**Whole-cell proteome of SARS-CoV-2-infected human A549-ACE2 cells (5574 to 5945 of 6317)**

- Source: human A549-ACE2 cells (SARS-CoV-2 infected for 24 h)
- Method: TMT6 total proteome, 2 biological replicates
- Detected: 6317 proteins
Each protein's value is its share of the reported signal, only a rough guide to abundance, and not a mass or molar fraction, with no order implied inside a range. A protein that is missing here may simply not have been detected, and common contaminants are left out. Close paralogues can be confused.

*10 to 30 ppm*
gene name	accession	protein
ALG10	Q5BKT4	Dol-P-Glc:Glc(2)Man(9)GlcNAc(2)-PP-Dol alpha-1,2-glucosyltransferase
ATP13A3	A0A2R8Y635	Cation-transporting ATPase
ATXN7L3	K7EKG9	Ataxin-7-like protein 3
B4GALT7	Q9UBV7	Beta-1,4-galactosyltransferase 7
BAP1	F8W6N3	Ubiquitin carboxyl-terminal hydrolase
BCAS2	O75934	Pre-mRNA-splicing factor SPF27
BCL3	P20749	B-cell lymphoma 3 protein
BLOC1S1	G8JLQ3	Biogenesis of lysosome-related organelles complex 1 subunit 1
BRK1	Q8WUW1	Protein BRICK1
C7orf25	Q9BPX7	UPF0415 protein C7orf25
CAMKK1	J3KPJ3	Calcium/calmodulin-dependent protein kinase kinase 1
CASP2	P42575	Caspase-2
CD14	P08571	Monocyte differentiation antigen CD14
CHCHD1	Q96BP2	Small ribosomal subunit protein mS37
CMC2	Q9NRP2	COX assembly mitochondrial protein 2 homolog
CORO1A	P31146	Coronin-1A
COX20	Q5RI15	Cytochrome c oxidase assembly protein COX20, mitochondrial
CSNK1G3	Q9Y6M4	Casein kinase I isoform gamma-3
CYTH3	O43739	Cytohesin-3
DCAF11	Q8TEB1	DDB1- and CUL4-associated factor 11
DCTPP1	Q9H773	dCTP pyrophosphatase 1
DDA1	Q9BW61	DET1- and DDB1-associated protein 1
DENND4A	A0A0U1RR27	C-myc promoter-binding protein
DENND5B	G3V1S3	DENN domain-containing protein 5B
DOCK4	H0Y599	Dedicator of cytokinesis protein 4
EEF2KMT	K7ES84	Protein-lysine N-methyltransferase EEF2KMT
EME1	Q96AY2	Structure-specific endonuclease subunit EME1
ERC2	O15083	ERC protein 2
ESPL1	Q14674	Separin
EVL	Q9UI08	Ena/VASP-like protein
EXTL2	Q9UBQ6	Exostosin-like 2
FZD6	O60353	Frizzled-6
GARRE1	O15063	Granule associated Rac and RHOG effector protein 1
GPRASP2	Q96D09	G-protein coupled receptor-associated sorting protein 2
GRAMD4	Q6IC98	GRAM domain-containing protein 4
HECTD4	J3KPF0	Probable E3 ubiquitin-protein ligase HECTD4
HHEX	Q03014	Hematopoietically-expressed homeobox protein HHEX
HSPG2	P98160	Basement membrane-specific heparan sulfate proteoglycan core protein
IMP3	Q9NV31	U3 small nucleolar ribonucleoprotein protein IMP3
INPP5A	H0Y2W5	Inositol-polyphosphate 5-phosphatase
KIF18A	Q8NI77	Kinesin-like protein KIF18A
KIF18B	A0A494BYR6	Kinesin-like protein
KLHDC2	Q9Y2U9	Kelch domain-containing protein 2
LATS1	O95835	Serine/threonine-protein kinase LATS1
LIG4	A0A0C4DGV9	DNA ligase
LIX1L	Q8IVB5	LIX1-like protein
MED25	M0QZQ2	Mediator complex subunit 25
MED7	O43513	Mediator of RNA polymerase II transcription subunit 7
METTL8	B3KW44	Methyltransferase-like protein
MGRN1	B4DR12	E3 ubiquitin-protein ligase MGRN1
MITD1	H7C3Q6	MIT domain-containing protein 1
MKNK1	A0A499FIS5	MAP kinase-interacting serine/threonine-protein kinase 1
MLF2	Q15773	Myeloid leukemia factor 2
MRPS14	O60783	Small ribosomal subunit protein uS14m
MRTFA	A0A087WU73	Myocardin-related transcription factor A
MTCL2	O94964	Microtubule cross-linking factor 2
MTIF3	Q9H2K0	Translation initiation factor IF-3, mitochondrial
NDRG2	A0A0A0MS87	Protein NDRG2
NEO1	Q92859	Neogenin
NIPA2	Q8N8Q9	Magnesium transporter NIPA2
NKTR	P30414	NK-tumor recognition protein
NOMO2	Q5JPE7	BOS complex subunit NOMO2
NOVA1	F8W659	RNA-binding protein Nova-1
OBSL1	A6NN50	Obscurin-like protein 1
OTUD5	Q96G74	OTU domain-containing protein 5
PAXX	Q9BUH6	Protein PAXX
PHLDA2	Q53GA4	Pleckstrin homology-like domain family A member 2
PHLDA3	Q9Y5J5	Pleckstrin homology-like domain family A member 3
PIKFYVE	Q9Y2I7	1-phosphatidylinositol 3-phosphate 5-kinase
POGLUT3	Q7Z4H8	Protein O-glucosyltransferase 3
POU2F1	A0A0C4DG88	POU domain protein
PPP1R14A	K7EJB8	Protein phosphatase 1 regulatory subunit 14A
PXK	A0A0C4DG95	PX domain-containing protein kinase-like protein
RBFOX1	A0A087X2B1	RNA binding protein fox-1 homolog 1
REPIN1	Q9BWE0	DNA-binding protein REPIN1
RGS19	P49795	Regulator of G-protein signaling 19
RHBDD1	B9A054	Rhomboid-related protein 4
RNF141	E9PLX2	RING finger protein 141
RNF170	Q96K19	E3 ubiquitin-protein ligase RNF170
RPS27L	H0YMV8	40S ribosomal protein S27
RSPRY1	Q96DX4	RING finger and SPRY domain-containing protein 1
RTL8C	A6ZKI3	Retrotransposon Gag-like protein 8C
S1PR3	Q99500	Sphingosine 1-phosphate receptor 3
SARAF	H0YAZ1	Store-operated calcium entry-associated regulatory factor
SENP1	Q9P0U3	Sentrin-specific protease 1
SF3B5	Q9BWJ5	Splicing factor 3B subunit 5
SHROOM1	A6NN40	Protein Shroom1
SIRT5	Q9NXA8	NAD-dependent protein deacylase sirtuin-5, mitochondrial
SLC30A6	B5MCR8	Solute carrier family 30 (Zinc transporter), member 6, isoform CRA_b
SLC39A7	Q92504	Zinc transporter SLC39A7
SNX11	Q9Y5W9	Sorting nexin-11
SNX30	Q5VWJ9	Sorting nexin-30
SSH1	Q8WYL5	Protein phosphatase Slingshot homolog 1
TEFM	Q96QE5	Transcription elongation factor, mitochondrial
TK2	A0A0A0MSY7	Thymidine kinase 2, mitochondrial
TMED1	Q13445	Transmembrane emp24 domain-containing protein 1
TMEM120A	A0A024R4K9	Ion channel TACAN
TMEM132A	Q24JP5	Transmembrane protein 132A
TMEM9	B1ALM5	Proton-transporting V-type ATPase complex assembly regulator TMEM9
TPRN	Q4KMQ1	Taperin
TRIM59-IFT80	H3BRJ5	Tripartite motif-containing protein 59
TRPM4	Q8TD43	Transient receptor potential cation channel subfamily M member 4
TUBGCP5	A0A087X1Z1	Gamma-tubulin complex component
UBXN2B	Q14CS0	UBX domain-containing protein 2B
UCKL1	Q9NWZ5	Uridine-cytidine kinase-like 1
VPS54	Q9P1Q0	Vacuolar protein sorting-associated protein 54
ZBTB1	Q9Y2K1	Zinc finger and BTB domain-containing protein 1
ZBTB33	Q86T24	Transcriptional regulator Kaiso
ZC3H12A	Q5D1E8	Endoribonuclease ZC3H12A
ZDHHC18	Q9NUE0	Palmitoyltransferase ZDHHC18
ZNF146	Q15072	Zinc finger protein OZF
ZNF581	Q9P0T4	Zinc finger protein 581

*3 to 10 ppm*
symbol	accession	protein
A0A1W2PQ13	A0A1W2PQ13	Major facilitator superfamily domain containing 14A
A0A286YET3	A0A286YET3	GDP-D-glucose phosphorylase 1
A0A494C1P3	A0A494C1P3	MOSC domain-containing protein
AAAS	Q9NRG9	Aladin
ABCC5	O15440	ATP-binding cassette sub-family C member 5
AFF1	A0A669KBI3	AF4/FMR2 family member 1
AGAP1	Q9UPQ3	Arf-GAP with GTPase, ANK repeat and PH domain-containing protein 1
AGGF1	Q8N302	Angiogenic factor with G patch and FHA domains 1
ALKBH1	Q13686	Nucleic acid dioxygenase ALKBH1
AMDHD1	Q96NU7	Probable imidazolonepropionase
AMMECR1	Q9Y4X0	Nuclear protein AMMECR1
AMOTL2	Q9Y2J4	Angiomotin-like protein 2
ANKRD16	Q6P6B7	Ankyrin repeat domain-containing protein 16
ANKRD2	A0A0A0MRN9	Ankyrin repeat domain-containing protein 2
ANKRD27	Q96NW4	Ankyrin repeat domain-containing protein 27
ANKRD50	Q9ULJ7	Ankyrin repeat domain-containing protein 50
ANKS1A	A0A3B3ISP1	Ankyrin repeat and SAM domain-containing protein 1A
ANXA10	Q9UJ72	Annexin A10
ARHGAP11A	H3BR51	Rho GTPase-activating protein 11A
ARHGEF17	Q96PE2	Rho guanine nucleotide exchange factor 17
ARSA	A0A0C4DFZ2	Arylsulfatase A
ASB1	Q9Y576	Ankyrin repeat and SOCS box protein 1
ASPM	Q8IZT6	Abnormal spindle-like microcephaly-associated protein
ATG14	Q6ZNE5	Beclin 1-associated autophagy-related key regulator
ATP11A	E9PEJ6	Phospholipid-transporting ATPase
ATP5MJ	P56378	ATP synthase F(0) complex subunit j, mitochondrial
ATXN7L3B	Q96GX2	Ataxin-7-like protein 3B
B2M	P61769	Beta-2-microglobulin
BCKDK	O14874	Branched-chain alpha-ketoacid dehydrogenase kinase
BORCS6	Q96GS4	BLOC-1-related complex subunit 6
BSCL2	F8W7Q8	Seipin
C20orf27	H7BYU9	UPF0687 protein C20orf27
C8orf82	J3KNI2	UPF0598 protein C8orf82
CA13	Q8N1Q1	Carbonic anhydrase 13
CACNA1A	A0A087WW63	Voltage-dependent P/Q-type calcium channel subunit alpha
CASP8AP2	A0A087WTW5	CASP8-associated protein 2
CCDC117	Q8IWD4	Coiled-coil domain-containing protein 117
CCDC71L	Q8N9Z2	Coiled-coil domain-containing protein 71L
CCDC85C	A6NKD9	Coiled-coil domain-containing protein 85C
CCDC9B	Q6ZUT6	Coiled-coil domain-containing protein 9B
CCND1	F5H437	G1/S-specific cyclin-D1
CCNT2	O60583	Cyclin-T2
CCP110	O43303	Centriolar coiled-coil protein of 110 kDa
CDCA3	F5GX58	Cell division cycle-associated protein 3
CDCA7L	Q96GN5	Cell division cycle-associated 7-like protein
CDKN1B	P46527	Cyclin-dependent kinase inhibitor 1B
CDKN3	A0A087WWK3	Cyclin-dependent kinase inhibitor 3
CEACAM5	A0A024R0K5	Carcinoembryonic antigen-related cell adhesion molecule 5
CHD7	Q9P2D1	Chromodomain-helicase-DNA-binding protein 7
CHPF2	G5E9W2	Hexosyltransferase
CHST14	H0YN65	Carbohydrate sulfotransferase
CHSY1	Q86X52	Chondroitin sulfate synthase 1
CKAP2L	Q8IYA6	Cytoskeleton-associated protein 2-like
CLDN2	P57739	Claudin-2
CLK2	B1AVT0	Dual-specificity protein kinase CLK2
CNNM2	Q9H8M5	Metal transporter CNNM2
CNOT6L	H0Y9C1	Poly(A)-specific ribonuclease
CNPY4	A0A0J9YYJ0	Protein canopy homolog 4
COMMD9	Q9P000	COMM domain-containing protein 9
COMTD1	Q86VU5	Catechol O-methyltransferase domain-containing protein 1
COX18	B7ZL88	COX18 protein
CPEB4	B7ZLQ8	CPEB4 protein
CROT	C9J3D7	Peroxisomal carnitine O-octanoyltransferase
CSPP1	A0A6Q8PF61	Centrosome and spindle pole-associated protein 1
CSTF2T	Q9H0L4	Cleavage stimulation factor subunit 2 tau variant
CWF19L2	H0YE03	CWF19-like protein 2
CYBC1	J3KSJ5	Essential for reactive oxygen species protein
DDAH2	O95865	Putative hydrolase DDAH2
DDX58	A2A376	RNA helicase
DGAT1	O75907	Diacylglycerol O-acyltransferase 1
DHRS11	Q6UWP2	Dehydrogenase/reductase SDR family member 11
DIP2C	A0A0U1RQW6	Disco-interacting protein 2 homolog C
DNAAF2	Q9NVR5	Protein kintoun
DNASE1L1	A6QRJ0	Deoxyribonuclease-1-like 1
DTNB	E7EVB6	Dystrobrevin
DTNBP1	A6NFV8	Dysbindin
EFR3A	A0A1B0GUZ7	Protein EFR3 homolog A
EHD3	Q9NZN3	EH domain-containing protein 3
EIF2AK4	Q9P2K8	eIF-2-alpha kinase GCN2
ELOVL1	Q9BW60	Very long chain fatty acid elongase 1
ENTPD6	H0Y473	Ectonucleoside triphosphate diphosphohydrolase 6
ERCC6	P0DP91	Chimeric ERCC6-PGBD3 protein
EXO1	Q9UQ84	Exonuclease 1
FAAP100	F5GZS4	Fanconi anemia core complex-associated protein 100
FAM111A	Q96PZ2	Serine protease FAM111A
FAM117B	Q6P1L5	Protein FAM117B
FAM118B	Q9BPY3	Protein FAM118B
FAM13A	E9PGM7	Protein FAM13A
FAM177A1	G3V583	Protein FAM177A1
FARP2	H7C3M7	FERM, ARHGEF and pleckstrin domain-containing protein 2
FBLN1	B1AHL2	Fibulin-1
FBXO30	Q8TB52	F-box only protein 30
FBXO6	J3KQ72	F-box only protein 6
FHIP2B	Q86V87	FHF complex subunit HOOK-interacting protein 2B
FOXJ2	Q9P0K8	Forkhead box protein J2
FYTTD1	Q96QD9	UAP56-interacting factor
GCNT3	O95395	Beta-1,3-galactosyl-O-glycosyl-glycoprotein beta-1,6-N-acetylglucosaminyltransferase 3
GFOD2	Q3B7J2	Glucose-fructose oxidoreductase domain-containing protein 2
GNB1L	Q9BYB4	Guanine nucleotide-binding protein subunit beta-like protein 1
GPRC5B	Q9NZH0	G-protein coupled receptor family C group 5 member B
GPSM1	A0A0A0MRC4	G-protein-signaling modulator 1
GPX2	A0A087WTS0	Glutathione peroxidase
GRB10	A0A2R8YCL1	Growth factor receptor-bound protein 10
GSTCD	Q8NEC7	Glutathione S-transferase C-terminal domain-containing protein
GZF1	Q9H116	GDNF-inducible zinc finger protein 1
H3-3B	K7EK07	Histone H3
HECW1	Q76N89	E3 ubiquitin-protein ligase HECW1
HJURP	C9JWC4	Holliday junction recognition protein
HYCC1	Q9BYI3	Hyccin
HYKK	A0A0C4DGM4	Hydroxylysine kinase
IFT70B	Q8N4P2	Intraflagellar transport protein 70B
IGFBP3	A6XND0	Insulin-like growth factor-binding protein 3
INO80B	B8ZZ93	INO80 complex subunit B
INPP5B	E7ESY0	Type II inositol 1,4,5-trisphosphate 5-phosphatase
ISCA1	Q9BUE6	Iron-sulfur cluster assembly 1 homolog, mitochondrial
JPT1	Q9UK76	Jupiter microtubule associated homolog 1
KCTD12	Q96CX2	BTB/POZ domain-containing protein KCTD12
KDM4A	O75164	Lysine-specific demethylase 4A
KGD4	P82909	Alpha-ketoglutarate dehydrogenase component 4
KIAA0930	B0QY18	Uncharacterized protein KIAA0930
KLHL20	Q9Y2M5	Kelch-like protein 20
LAMTOR1	F5GX19	Late endosomal/lysosomal adaptor and MAPK and MTOR activator 1
LARP1B	A0A3B3ISF0	La-related protein 1B
LENG9	A0A087WVD1	Leukocyte receptor cluster member 9
LRATD2	Q96KN1	Protein LRATD2
LRP5	O75197	Low-density lipoprotein receptor-related protein 5
LRRC58	Q96CX6	Leucine-rich repeat-containing protein 58
LRRC8E	Q6NSJ5	Volume-regulated anion channel subunit LRRC8E
LYRM7	Q5U5X0	Complex III assembly factor LYRM7
MAGED1	Q9Y5V3	Melanoma-associated antigen D1
MAPKAPK3	C9J8E1	MAP kinase-activated protein kinase 3
MARCHF6	O60337	E3 ubiquitin-protein ligase MARCHF6
MAST2	Q6P0Q8	Microtubule-associated serine/threonine-protein kinase 2
MAZ	P56270	Myc-associated zinc finger protein
MBOAT2	Q6ZWT7	Membrane-bound glycerophospholipid O-acyltransferase 2
METTL18	O95568	Histidine protein methyltransferase 1 homolog
MGLL	A0A0C4DFN3	Monoglyceride lipase
MIGA1	A0A2R8YDC7	Mitoguardin 1
MKRN1	C9IY57	E3 ubiquitin-protein ligase makorin-1
MLPH	Q9BV36	Melanophilin
MOCOS	Q96EN8	Molybdenum cofactor sulfurase
MRPL32	Q9BYC8	Large ribosomal subunit protein bL32m
MRPS24	Q96EL2	Small ribosomal subunit protein uS3m
MST1R	Q04912	Macrophage-stimulating protein receptor
MTHFR	A0A286YF17	Methylenetetrahydrofolate reductase
MTRF1	O75570	Peptide chain release factor 1, mitochondrial
MUS81	E9PRI1	Crossover junction endonuclease MUS81
NEK3	A0A087WY58	Serine/threonine-protein kinase Nek3
NFU1	C9J8Q1	NFU1 iron-sulfur cluster scaffold homolog, mitochondrial
NGEF	Q8N5V2	Ephexin-1
NIBAN1	Q9BZQ8	Protein Niban 1
NPAT	H0YET3	Protein NPAT
NPR3	P17342	Atrial natriuretic peptide receptor 3
NRDE2	Q9H7Z3	Nuclear exosome regulator NRDE2
NUBP1	P53384	Cytosolic Fe-S cluster assembly factor NUBP1
NUDT16	Q96DE0	U8 snoRNA-decapping enzyme
NUDT16L1	Q9BRJ7	Tudor-interacting repair regulator protein
OAS1	A0A6Q8PHR1	2'-5' oligoadenylate synthase
OCIAD2	Q56VL3	OCIA domain-containing protein 2
OPHN1	O60890	Oligophrenin-1
OSBPL1A	J3QSB8	Oxysterol-binding protein-related protein 1
OSBPL5	E9PNH0	Oxysterol-binding protein-related protein 5
P3H4	Q92791	Endoplasmic reticulum protein SC65
PAAT	Q9H8K7	ATPase PAAT
PARP14	H7C5R8	Protein mono-ADP-ribosyltransferase PARP14
PDE3B	Q13370	cGMP-inhibited 3',5'-cyclic phosphodiesterase 3B
PGGT1B	P53609	Geranylgeranyl transferase type-1 subunit beta
PHACTR2	J3KP75	Phosphatase and actin regulator
PHF20	Q5JWZ0	PHD finger protein 20
PHKG2	J3KNN3	Phosphorylase kinase
PICK1	Q9NRD5	PRKCA-binding protein
PIGQ	Q9BRB3	Phosphatidylinositol N-acetylglucosaminyltransferase subunit Q
PLAUR	M0QX27	Urokinase plasminogen activator surface receptor
PLCG2	A0A0A0MRF9	1-phosphatidylinositol 4,5-bisphosphate phosphodiesterase gamma
PLCH1	A0A2U3TZV8	Phosphoinositide phospholipase C
PMM1	Q92871	Phosphomannomutase 1
POMT1	A0A7I2V2K0	Protein O-mannosyl-transferase 1
PPP1R13B	A0A3B3ISJ2	Apoptosis-stimulating of p53 protein 1
PPP3CC	P48454	Serine/threonine-protein phosphatase 2B catalytic subunit gamma isoform
PRKCQ	A0A087X0I9	Protein kinase C
PTK2B	Q14289	Protein-tyrosine kinase 2-beta
RAB33B	A0A494C0Z5	Ras-related protein Rab-33B
RAD51	Q06609	DNA repair protein RAD51 homolog 1
RAD51C	J3QKK3	DNA repair protein RAD51 homolog 3
RASSF7	A0A0G2JLR5	Ras association domain-containing protein 7
RBM20	Q5T481	RNA-binding protein 20
RETREG2	Q8NC44	Reticulophagy regulator 2
RFX5	F8W689	DNA-binding protein RFX5
RIN1	Q13671	Ras and Rab interactor 1
RPP25L	Q8N5L8	Ribonuclease P protein subunit p25-like protein
S100A16	Q96FQ6	Protein S100-A16
SCAI	Q8N9R8	Protein SCAI
SEMA4C	Q9C0C4	Semaphorin-4C
SEPTIN6	B1AMS2	Septin
SETMAR	Q53H47	Histone-lysine N-methyltransferase SETMAR
SIGMAR1	Q99720	Sigma non-opioid intracellular receptor 1
SIRT3	E9PK80	NAD-dependent protein deacetylase
SIRT6	Q8N6T7	NAD-dependent protein deacylase sirtuin-6
SLBP	E7EUV9	Histone RNA hairpin-binding protein
SLC15A4	Q8N697	Solute carrier family 15 member 4
SLC25A40	Q8TBP6	Mitochondrial glutathione transporter SLC25A40
SLC25A46	Q96AG3	Mitochondrial outer membrane protein SLC25A46
SLC35A4	L0R6Q1	SLC35A4 upstream open reading frame protein
SLC38A7	Q9NVC3	Sodium-coupled neutral amino acid transporter 7
SLC39A11	J3KRX2	Zinc transporter ZIP11
SLC46A1	Q96NT5	Proton-coupled folate transporter
SLC49A4	Q05BS2	DIRC2 protein
SLC9A7	A0A087WXD1	Sodium/hydrogen exchanger
SLFN5	Q08AF3	Schlafen family member 5
SMARCD3	Q6STE5	SWI/SNF-related matrix-associated actin-dependent regulator of chromatin subfamily D member 3
SMCO4	E9PQ76	Single-pass membrane and coiled-coil domain-containing protein 4
SNAPC1	Q16533	snRNA-activating protein complex subunit 1
SNX18	Q96RF0	Sorting nexin-18
SPICE1	Q8N0Z3	Spindle and centriole-associated protein 1
STAT2	A0A494C164	Signal transducer and activator of transcription
STRIP2	Q9ULQ0	Striatin-interacting protein 2
STX16	O14662	Syntaxin-16
SYPL1	Q16563	Synaptophysin-like protein 1
TAF12	Q16514	Transcription initiation factor TFIID subunit 12
TBL1X	A0A2R8YFW3	F-box-like/WD repeat-containing protein TBL1X
TCEAL1	Q15170	Transcription elongation factor A protein-like 1
TDG	F5H0I7	G/T mismatch-specific thymine DNA glycosylase
TFB1M	Q8WVM0	Dimethyladenosine transferase 1, mitochondrial
TGFBR2	P37173	TGF-beta receptor type-2
TIGD2	Q4W5G0	Tigger transposable element-derived protein 2
TLCD1	K7ELX5	TLC domain-containing protein 1
TMEM102	Q8N9M5	Transmembrane protein 102
TMEM104	B4DKL7	Transmembrane protein 104
TMEM263	Q8WUH6	Transmembrane protein 263
TMEM87B	A0A494BZZ8	Transmembrane protein 87B
TMEM94	J3QQW3	Transmembrane protein 94
TNFRSF10A	F8U8C0	Tumor necrosis factor receptor superfamily member 10A
TNIP2	Q8NFZ5	TNFAIP3-interacting protein 2
TNS2	F8VV64	Tensin-2
TNS4	Q8IZW8	Tensin-4
TRAF4	Q9BUZ4	TNF receptor-associated factor 4
TRIM38	O00635	E3 ubiquitin-protein ligase TRIM38
TSC22D2	O75157	TSC22 domain family protein 2
TTYH3	Q9C0H2	Protein tweety homolog 3
UBE2V2	Q15819	Ubiquitin-conjugating enzyme E2 variant 2
UBQLN1	Q9UMX0	Ubiquilin-1
USP46	H7BZK6	Ubiquitin carboxyl-terminal hydrolase 46
VEZF1	J3QSH4	Vascular endothelial zinc finger 1
WDR20	A0A088AWN2	WD repeat-containing protein 20
YOD1	Q5VVQ6	Ubiquitin thioesterase OTU1
YRDC	Q86U90	Threonylcarbamoyl-AMP synthase
ZBED1	C9JXP4	E3 SUMO-protein ligase ZBED1
ZBTB10	Q96DT7	Zinc finger and BTB domain-containing protein 10
ZBTB21	Q9ULJ3	Zinc finger and BTB domain-containing protein 21
ZCCHC3	Q9NUD5	Zinc finger CCHC domain-containing protein 3
ZFHX3	Q15911	Zinc finger homeobox protein 3
ZFTRAF1	P0DTL6	Zinc finger TRAF-type-containing protein 1
ZMYND11	A0A0D9SGD6	Zinc finger MYND domain-containing protein 11
ZNF280D	H0YL38	Zinc finger protein 280D
ZNF292	J3KNV1	Zinc finger protein 292
ZNF451	E9PH99	E3 SUMO-protein ligase ZNF451
ZNF507	B9EGE7	ZNF507 protein
ZNF644	Q9H582	Zinc finger protein 644
ZNF652	Q9Y2D9	Zinc finger protein 652
ZNRD2	H0YEB6	Protein ZNRD2